**High mobility group protein DSP1 (APZ42_032631), Daphnia magna [A0A164LRC4]**

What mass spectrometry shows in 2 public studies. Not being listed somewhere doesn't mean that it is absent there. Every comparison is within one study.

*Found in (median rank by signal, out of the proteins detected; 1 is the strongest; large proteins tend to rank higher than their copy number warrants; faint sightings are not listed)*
gut — no. 490 of 5000 (1 study)
whole body — no. 570 of 4400 (1 study)
whole organism — no. 490 of 2300 (1 study)